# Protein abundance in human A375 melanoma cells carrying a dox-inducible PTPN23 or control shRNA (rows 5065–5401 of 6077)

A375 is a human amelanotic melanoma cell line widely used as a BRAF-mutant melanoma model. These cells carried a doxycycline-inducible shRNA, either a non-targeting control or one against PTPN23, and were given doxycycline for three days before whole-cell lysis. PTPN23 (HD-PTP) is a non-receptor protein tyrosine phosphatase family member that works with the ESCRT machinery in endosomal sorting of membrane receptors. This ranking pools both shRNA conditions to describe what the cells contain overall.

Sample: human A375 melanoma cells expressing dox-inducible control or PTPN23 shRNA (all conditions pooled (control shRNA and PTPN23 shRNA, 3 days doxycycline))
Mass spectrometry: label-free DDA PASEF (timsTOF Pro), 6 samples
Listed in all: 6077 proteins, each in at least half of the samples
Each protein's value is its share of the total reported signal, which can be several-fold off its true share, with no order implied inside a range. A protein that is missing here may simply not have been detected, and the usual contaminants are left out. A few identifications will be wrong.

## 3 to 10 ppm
ABCB8 [Q9NUT2]; ABHD6 [Q9BV23]; ACOT13 [Q9NPJ3]; AEN [Q8WTP8]; AFAP1L2 [Q8N4X5]; AHNAK2 [Q8IVF2]; AIF1L [Q9BQI0]; AKT1S1 [Q96B36]; ALG11 [Q2TAA5]; ALG6 [Q9Y672]; ALKBH1 [Q13686]; AMD1 [P17707]; AMFR [Q9UKV5]; AP4S1 [Q9Y587]; ARHGAP29 [Q52LW3]; ARL5B [Q96KC2]; ARRB2 [P32121]; ASCC1 [Q8N9N2]; ATN1 [P54259]; AVEN [Q9NQS1]; AVL9 [Q8NBF6]; BAG4 [O95429]; BAP1 [Q92560]; BCL7C [Q8WUZ0]; BECN1 [Q14457]; BICD1 [Q96G01]; BLOC1S1 [P78537]; BSDC1 [Q9NW68]; BUD13 [Q9BRD0].
C1GALT1 [Q9NS00]; C3orf38 [Q5JPI3]; C8orf82 [Q6P1X6]; CA13 [Q8N1Q1]; CACTIN [Q8WUQ7]; CANT1 [Q8WVQ1]; CAP2 [P40123]; CASC3 [O15234]; CDC25C [P30307]; CDC37L1 [Q7L3B6]; CDC42EP2 [O14613]; CEBPB [P17676]; CENPX [A8MT69]; CEP43 [O95684]; CEP76 [Q8TAP6]; CERS5 [Q8N5B7]; CFAP97 [Q9P2B7]; CHIC2 [Q9UKJ5]; CHKA [P35790]; CHSY1 [Q86X52]; CISD1 [Q9NZ45]; CLCC1 [Q96S66]; CLIP2 [Q9UDT6]; CLK2 [P49760]; CLN5 [O75503]; CNOT6 [Q9ULM6]; COMMD6 [Q7Z4G1]; CRYBG1 [Q9Y4K1]; CSGALNACT2 [Q8N6G5].
CST3 [P01034]; CTU1 [Q7Z7A3]; CUX2 [O14529]; CWF19L2 [Q2TBE0]; CYB5R4 [Q7L1T6]; DBT [P11182]; DCP2 [Q8IU60]; DDA1 [Q9BW61]; DENND4B [O75064]; DGCR8 [Q8WYQ5]; DHRS3 [O75911]; DNA2 [P51530]; DNAJC6 [O75061]; DNLZ [Q5SXM8]; DNPH1 [O43598]; DTNBP1 [Q96EV8]; DTX3L [Q8TDB6]; EHMT1 [Q9H9B1]; EHMT2 [Q96KQ7]; EIF4EBP2 [Q13542]; EIF5A2 [Q9GZV4]; ELMO2 [Q96JJ3]; EPHB4 [P54760]; ERCC6 [Q03468]; ERGIC2 [Q96RQ1]; F8A1 [P23610]; FAM219A [Q8IW50]; FAM83D [Q9H4H8]; FARS2 [O95363].
FASTKD3 [Q14CZ7]; FBXO3 [Q9UK99]; FBXW9 [Q5XUX1]; FIGNL1 [Q6PIW4]; FKBP14 [Q9NWM8]; FN3KRP [Q9HA64]; FPGS [Q05932]; FUCA1 [P04066]; GBP2 [P32456]; GGA3 [Q9NZ52]; GGT7 [Q9UJ14]; GHDC [Q8N2G8]; GLRX [P35754]; GM2A [P17900]; GNAI1 [P63096]; GNAQ [P50148]; GON4L [Q3T8J9]; GRN [P28799]; GSKIP [Q9P0R6]; HAUS1 [Q96CS2]; HDAC7 [Q8WUI4]; HDDC3 [Q8N4P3]; HDGFL3 [Q9Y3E1]; HEMK2 [Q9Y5N5]; HERC1 [Q15751]; HLCS [P50747]; HRAS [P01112]; HSD17B7 [P56937]; IFIT2 [P09913].
IFT122 [Q9HBG6]; IFT46 [Q9NQC8]; IFT56 [A0AVF1]; IKBKB [O14920]; IL6ST [P40189]; IMPA2 [O14732]; ING1 [Q9UK53]; ING4 [Q9UNL4]; INTS8 [Q75QN2]; ITPR2 [Q14571]; ITPRIP [Q8IWB1]; IVNS1ABP [Q9Y6Y0]; JUP [P14923]; KANK1 [Q14678]; KATNA1 [O75449]; KBTBD4 [Q9NVX7]; KDM6A [O15550]; KIF18B [Q86Y91]; KLC4 [Q9NSK0]; KLHL11 [Q9NVR0]; KLHL20 [Q9Y2M5]; KLHL26 [Q53HC5]; KLHL7 [Q8IXQ5]; KMT2D [O14686]; LACTB [P83111]; LIMK1 [P53667]; LIN9 [Q5TKA1]; LMF2 [Q9BU23]; LY6K [Q17RY6].
MAGEB1 [P43366]; MAGEB2 [O15479]; MAN1A2 [O60476]; MAP3K4 [Q9Y6R4]; MAPKAP1 [Q9BPZ7]; MARK3 [P27448]; MAU2 [Q9Y6X3]; MCL1 [Q07820]; MCOLN1 [Q9GZU1]; MED21 [Q13503]; MFF [Q9GZY8]; MGRN1 [O60291]; MIGA1 [Q8NAN2]; MKNK1 [Q9BUB5]; MORC2 [Q9Y6X9]; MPP1 [Q00013]; MRM2 [Q9UI43]; MRPS18C [Q9Y3D5]; MTFP1 [Q9UDX5]; MTFR1 [Q15390]; MTFR1L [Q9H019]; MTG2 [Q9H4K7]; MYCBP2 [O75592]; N4BP1 [O75113]; NAA11 [Q9BSU3]; NAA38 [Q9BRA0]; NANP [Q8TBE9]; NAPRT [Q6XQN6]; NARS2 [Q96I59].
NCS1 [P62166]; NDRG2 [Q9UN36]; NDUFC1 [O43677]; NDUFS4 [O43181]; NECTIN3 [Q9NQS3]; NFAT5 [O94916]; NOCT [Q9UK39]; NPRL3 [Q12980]; NR2C1 [P13056]; NR2F6 [P10588]; NRP2 [O60462]; NSMCE1 [Q8WV22]; NSUN6 [Q8TEA1]; NUDT16 [Q96DE0]; NUMBL [Q9Y6R0]; NUP42 [O15504]; OARD1 [Q9Y530]; OMA1 [Q96E52]; OPTN [Q96CV9]; ORC6 [Q9Y5N6]; PALS1 [Q8N3R9]; PAN2 [Q504Q3]; PANX1 [Q96RD7]; PARD6B [Q9BYG5]; PARG [Q86W56]; PARL [Q9H300]; PCCB [P05166]; PDCD2L [Q9BRP1]; PHF10 [Q8WUB8].
PHKA1 [P46020]; PHLPP1 [O60346]; PHRF1 [Q9P1Y6]; PIK3CB [P42338]; PIK3R2 [O00459]; PIP4P2 [Q8N4L2]; PKLR [P30613]; PLAAT3 [P53816]; PLSCR3 [Q9NRY6]; PMF1 [Q6P1K2]; POLG [P54098]; POLG2 [Q9UHN1]; POLR2M [P0CAP2]; POP5 [Q969H6]; PPP1R21 [Q6ZMI0]; PRMT9 [Q6P2P2]; PSEN1 [P49768]; PTCD2 [Q8WV60]; PTMS [P20962]; PTPRA [P18433]; PTTG1IP [P53801]; PVR [P15151]; PXMP2 [Q9NR77]; QSER1 [Q2KHR3]; RAB11FIP5 [Q9BXF6]; RABGEF1 [Q9UJ41]; RAD54L2 [Q9Y4B4]; RAD9A [Q99638]; RAF1 [P04049].
RALGPS2 [Q86X27]; RASA2 [Q15283]; RB1CC1 [Q8TDY2]; RBL1 [P28749]; RELCH [Q9P260]; RELL1 [Q8IUW5]; RERE [Q9P2R6]; RNF13 [O43567]; RNF31 [Q96EP0]; RP9 [Q8TA86]; RPS6KA4 [O75676]; RSRC1 [Q96IZ7]; RUFY2 [Q8WXA3]; RUNDC1 [Q96C34]; SCNM1 [Q9BWG6]; SCRN3 [Q0VDG4]; SELENOM [Q8WWX9]; SETD7 [Q8WTS6]; SFXN4 [Q6P4A7]; SH3BP4 [Q9P0V3]; SHARPIN [Q9H0F6]; SKA3 [Q8IX90]; SLC25A30 [Q5SVS4]; SLC25A33 [Q9BSK2]; SLC30A6 [Q6NXT4]; SLC33A1 [O00400]; SLC6A15 [Q9H2J7]; SMCR8 [Q8TEV9]; SMTN [P53814].
SNIP1 [Q8TAD8]; SNX18 [Q96RF0]; SNX29 [Q8TEQ0]; SPATS2 [Q86XZ4]; SPTY2D1 [Q68D10]; SRGAP1 [Q7Z6B7]; STING1 [Q86WV6]; STX17 [P56962]; SULT1A3 [P0DMM9]; SURF1 [Q15526]; SYF2 [O95926]; SYT1 [P21579]; TAF1C [Q15572]; TANC1 [Q9C0D5]; TAX1BP3 [O14907]; TBC1D20 [Q96BZ9]; TBCEL [Q5QJ74]; TBPL1 [P62380]; TEX30 [Q5JUR7]; TGFBRAP1 [Q8WUH2]; THNSL1 [Q8IYQ7]; TLE1 [Q04724]; TLE5 [Q08117]; TM9SF1 [O15321]; TMED3 [Q9Y3Q3]; TMED8 [Q6PL24]; TMEM160 [Q9NX00]; TMEM18 [Q96B42]; TMEM186 [Q96B77].
TMEM208 [Q9BTX3]; TMEM41A [Q96HV5]; TMEM62 [Q0P6H9]; TMEM65 [Q6PI78]; TMUB1 [Q9BVT8]; TMUB2 [Q71RG4]; TNFRSF10A [O00220]; TOP3B [O95985]; TP53BP2 [Q13625]; TRABD [Q9H4I3]; TRAPPC13 [A5PLN9]; TRIM13 [O60858]; TRIM2 [Q9C040]; TRIM38 [O00635]; TRIM5 [Q9C035]; TSEN2 [Q8NCE0]; TTC17 [Q96AE7]; TXNL4B [Q9NX01]; UBB [P0CG47]; UBE2D1 [P51668]; UBE2J1 [Q9Y385]; UBTD1 [Q9HAC8]; UCK1 [Q9HA47]; UHRF2 [Q96PU4]; UNK [Q9C0B0]; UVSSA [Q2YD98]; UXS1 [Q8NBZ7]; UXT [Q9UBK9]; VARS2 [Q5ST30].
WARS2 [Q9UGM6]; WDR54 [Q9H977]; WDR62 [O43379]; WDR7 [Q9Y4E6]; WDR81 [Q562E7]; WDR91 [A4D1P6]; XPA [P23025]; XXYLT1 [Q8NBI6]; YAE1 [Q9NRH1]; ZBTB38 [Q8NAP3]; ZDHHC17 [Q8IUH5]; ZMYM4 [Q5VZL5]; ZNF143 [P52747]; ZNF318 [Q5VUA4]; ZNF574 [Q6ZN55]; ZNF668 [Q96K58]; ZNF687 [Q8N1G0]; ZSWIM8 [A7E2V4].